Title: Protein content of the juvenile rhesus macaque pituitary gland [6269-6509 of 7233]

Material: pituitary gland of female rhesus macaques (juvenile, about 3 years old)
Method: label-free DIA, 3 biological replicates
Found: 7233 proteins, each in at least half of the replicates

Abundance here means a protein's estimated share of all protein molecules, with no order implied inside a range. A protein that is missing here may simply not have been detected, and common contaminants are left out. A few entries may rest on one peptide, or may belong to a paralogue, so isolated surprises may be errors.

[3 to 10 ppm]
id	protein
A0A1D5Q1R4	
A0A1D5Q9G3	
A0A1D5QPQ8	
C2CD4C	C2 calcium-dependent domain-containing protein 4C
CRTAP	Cartilage-associated protein
EGK_09527	Serine/threonine-protein phosphatase 4 regulatory subunit 1
EGK_12791	Carboxylic ester hydrolase
EGK_20030	Transcription initiation factor TFIID subunit 5
EGK_21338	Ig-like domain-containing protein
F7GYD1	
F7HBU3	
LRATD2	LRAT domain containing 2
LTBP1	Latent-transforming growth factor beta-binding protein 1
MRFAP1	MORF4 family-associated protein 1
NR2C2AP	Nuclear receptor 2C2-associated protein
NT5C3B	5'-nucleotidase
PHF3	PHD finger protein 3
POLG2	DNA polymerase subunit gamma-2
PPM1F	Protein phosphatase 1F
SETD2	Histone-lysine N-methyltransferase SETD2
SOS2	SOS Ras/Rho guanine nucleotide exchange factor 2
STAB1	Stabilin-1
TMBIM6	Bax inhibitor 1
TSPAN9	Tetraspanin-9
ZNF580	Zinc finger protein 580

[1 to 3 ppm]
gene or accession	protein
A0A1D5Q4R3	
A0A1D5Q4S9	
A0A1D5Q9Z2	SEA domain-containing protein
A0A1D5QD00	
A0A1D5QDZ1	
A0A1D5QF62	
A0A1D5QGA7	
A0A1D5QJ08	
A0A1D5QJ94	
A0A1D5QLZ6	
A0A1D5QTJ2	
A0A1D5QUQ3	
A0A1D5QW19	
A0A1D5QXT8	
A0A1D5QY58	
A0A1D5R622	
A0A1D5RAD9	
A0A1D5RAW3	
A0A1D5RB73	
A0A1D5RD63	
A0A1D5RFI3	
A0A1D5RFK3	
A0A1D5RGN3	
A0A1D5RGV1	
A0A1D5RI04	
ACACB	acetyl-CoA carboxylase
ADIC	Complement C1q subcomponent subunit A
AKAP7	A-kinase anchoring protein 7
AMOT	Angiomotin
ANAPC7	Anaphase-promoting complex subunit 7
ANGEL1	Protein angel homolog 1
ARHGAP26	Rho GTPase-activating protein 26
AS3MT	Arsenite methyltransferase
ATG4C	Cysteine protease
B4GALNT3	Beta-1,4-N-acetylgalactosaminyltransferase
BOP1	Ribosome biogenesis protein BOP1
BSPRY	RING-type E3 ubiquitin transferase
C12H2orf69	Chromosome 12 C2orf69 homolog
C9orf72	C9orf72-SMCR8 complex subunit
CACHD1	VWFA and cache domain-containing protein 1
CACNA2D3	Calcium voltage-gated channel auxiliary subunit alpha2delta 3
CADM3	Cell adhesion molecule 3
CADPS2	Calcium dependent secretion activator 2
CBL	E3 ubiquitin-protein ligase CBL
CBX7	Chromobox 7
CCPG1	Cell cycle progression 1
CELF2	CUGBP Elav-like family member 2
CEP250	Centrosomal protein 250
CFD	Complement factor D
CHURC1	Protein farnesyltransferase subunit beta
CNOT4	CCR4-NOT transcription complex subunit 4
CUEDC1	CUE domain containing 1
CUL9	Cullin 9
DCP1B	5'-(N(7)-methylguanosine 5'-triphospho)-[mRNA] hydrolase
DCTD	Deoxycytidylate deaminase
DERL3	Derlin
DHX16	Pre-mRNA-splicing factor ATP-dependent RNA helicase DHX16
DNPH1	2'-deoxynucleoside 5'-phosphate N-hydrolase 1
DOCK3	Dedicator of cytokinesis 3
DVL1	Dishevelled segment polarity protein 1
EGK_00907	Interferon-induced protein 44
EGK_01260	RFX-type winged-helix domain-containing protein
EGK_03533	Glucoside xylosyltransferase 1
EGK_03921	Rab-3A-interacting protein
EGK_05805	NAD-dependent deacetylase sirtuin-3, mitochondrial
EGK_06155	Transmembrane protein 132A
EGK_06647	Phosphatidylinositol 3,4,5-trisphosphate 5-phosphatase 2
EGK_07544	Reversion-inducing cysteine-rich protein with Kazal motifs
EGK_08023	Sedoheptulokinase
EGK_09547	A-kinase anchor protein 7 RI-RII subunit-binding domain-containing protein
EGK_10179	non-specific serine/threonine protein kinase
EGK_10298	Anoctamin
EGK_13980	Piccolo presynaptic cytomatrix protein
EGK_15358	SAM domain-containing protein
EGK_15697	Ovarian zinc finger protein
EGK_17976	Sal-like protein 2
EGK_18504	Serpin domain-containing protein
EGK_19156	Ribonucleases P/MRP protein subunit POP1
EGK_21238	Putative E3 ubiquitin-protein ligase HERC6
EMG1	18S rRNA (pseudouridine(1248)-N1)-methyltransferase
ERBIN	Erbin
ERCC2	General transcription and DNA repair factor IIH helicase subunit XPD
EXD2	Exonuclease 3'-5' domain-containing protein 2
F6QL49	
F6UIX9	
F6W422	
F6WGX8	
F7BHL7	
F7CRC2	
F7DA70	
F7EXI4	
F7H6P7	
F7HA63	
F7HDG1	
F7HEY9	
F7HRA8	
F7HSW2	
FBH1	F-box DNA helicase 1
FBXO10	F-box only protein 10
FBXO44	F-box protein 44
FNBP4	Formin-binding protein 4
GABPA	GA-binding protein alpha chain
GCFC1	GC-rich sequence DNA-binding factor 1 isoform 1
GDPD2	Glycerophosphodiester phosphodiesterase domain containing 2
GFOD1	Gfo/Idh/MocA-like oxidoreductase domain containing 1
GMFG	Glia maturation factor
GORAB	RAB6-interacting golgin
GPATCH8	G-patch domain containing 8
GTF2E2	Transcription initiation factor IIE subunit beta
GTF2H3	General transcription factor IIH subunit 3
H9EP75	
HDAC3	Histone deacetylase 3
HDAC5	Histone deacetylase
HEPACAM	Hepatic and glial cell adhesion molecule
HMCES	Abasic site processing protein HMCES
HPF1	Histone PARylation factor 1
IFI16	Interferon gamma inducible protein 16
IFT172	Intraflagellar transport protein 172 homolog
IFT74	Intraflagellar transport 74
IL6ST	Interleukin-6 receptor subunit beta
INIP	SOSS complex subunit C
ITGA7	Integrin subunit alpha 7
LACTB	Serine beta-lactamase-like protein LACTB, mitochondrial
LOC707412	Carboxylic ester hydrolase
LRCH1	Leucine rich repeats and calponin homology domain containing 1
LRP11	Low-density lipoprotein receptor-related protein 11
MAD2L1	Mitotic spindle assembly checkpoint protein MAD2A
MAP3K7	Mitogen-activated protein kinase kinase kinase 7
MBOAT2	Membrane bound O-acyltransferase domain containing 2
MCF2L	Guanine nucleotide exchange factor DBS
MED11	Mediator of RNA polymerase II transcription subunit 11
MED12	Mediator complex subunit 12
MED4	Mediator of RNA polymerase II transcription subunit 4
MICAL3	F-actin monooxygenase
MINDY3	Ubiquitin carboxyl-terminal hydrolase MINDY
MINK1	non-specific serine/threonine protein kinase
MMAA	Metabolism of cobalamin associated A
MOSPD2	Motile sperm domain-containing protein 2
MOXD1	DBH-like monooxygenase protein 1
MRC1	Macrophage mannose receptor 1
MTCL3	MTCL family member 3
MTMR6	Myotubularin related protein 6
MTPAP	Mitochondrial poly(A) polymerase
MYD88	Myeloid differentiation primary response protein MyD88
NDOR1	NADPH-dependent diflavin oxidoreductase 1
NDUFAF6	NADH dehydrogenase (ubiquinone) complex I, assembly factor 6
NOL7	Nucleolar protein 7
NOP2	Nucleolar protein 1
NPTXR	Neuronal pentraxin receptor
NUP42	Nucleoporin NUP42
ORC5	Origin recognition complex subunit 5
PALD1	Paladin
PDCD11	Protein RRP5 homolog
PGM5	Phosphoglucomutase 5
PHIP	PH-interacting protein
PHYH	Phytanoyl-CoA dioxygenase, peroxisomal
PHYKPL	5-phosphohydroxy-L-lysine phospho-lyase
PIGW	Phosphatidylinositol-glycan biosynthesis class W protein
PKIA	cAMP-dependent protein kinase inhibitor
PNO1	Partner of NOB1 homolog
POLB	DNA polymerase
PRKCG	Protein kinase C
PRPF18	Pre-mRNA-splicing factor 18
RAC2	small monomeric GTPase
RALGAPA2	Ral GTPase activating protein catalytic subunit alpha 2
RASAL1	RAS protein activator like 1
RIPOR1	Rho family-interacting cell polarization regulator 1
RNF220	E3 ubiquitin-protein ligase RNF220
RPS6KA1	non-specific serine/threonine protein kinase
RTF2	Replication termination factor 2
SAAL1	Protein SAAL1
SETMAR	Histone-lysine N-methyltransferase SETMAR
SETX	Probable helicase senataxin
SFXN4	Sideroflexin-4
SIRPA	Tyrosine-protein phosphatase non-receptor type substrate 1
SLC25A23	Mitochondrial adenyl nucleotide antiporter SLC25A23
SLC27A2	long-chain-fatty-acid--CoA ligase
SLC35B3	Adenosine 3'-phospho 5'-phosphosulfate transporter 2
SLC35G2	Solute carrier family 35 member G2
SLC5A3	Sodium/myo-inositol cotransporter
SLURP2	Secreted Ly-6/uPAR domain-containing protein 2
SMG5	Nonsense-mediated mRNA decay factor
SPAST	Spastin
STX10	Syntaxin 10
TAOK2	Serine/threonine-protein kinase TAO2
TATDN1	Deoxyribonuclease TATDN1
TAX1BP1	Tax1 binding protein 1
TBC1D2B	TBC1 domain family member 2B
TBC1D7	TBC1 domain family member 7
TCN2	Transcobalamin-2
TDRD7	Tudor domain-containing protein 7
TEAD1	TEA domain transcription factor 1
TERF2	Telomeric repeat-binding factor 2
TGFB2	Transforming growth factor beta
TMEM68	Transmembrane protein 68
TNRC6C	Trinucleotide repeat-containing gene 6C protein
TRIM24	RING-type E3 ubiquitin transferase
TRIM26	Tripartite motif-containing protein 26
TRIM9	E3 ubiquitin-protein ligase TRIM9
TSPAN14	Tetraspanin
TTC7B	Tetratricopeptide repeat protein 7B
TTC9C	Tetratricopeptide repeat protein 9C
UBA7	Ubiquitin-like modifier-activating enzyme 7
UBAP2	Ubiquitin associated protein 2
UBQLN4	Ubiquilin-4
UBR2	E3 ubiquitin-protein ligase
UEVLD	UEV and lactate/malate dehyrogenase domains
UNC13D	Protein unc-13 homolog D
UTP6	U3 small nucleolar RNA-associated protein 6 homolog
VPRBP	DDB1- and CUL4-associated factor 1
ZC3H7A	Zinc finger CCCH-type containing 7A
ZCCHC17	Zinc finger CCHC domain-containing protein 17
ZMYND11	Zinc finger MYND domain-containing protein 11
ZNF22	Zinc finger protein 22
ZNF24	Zinc finger protein 24
ZNF358	Zinc finger protein 358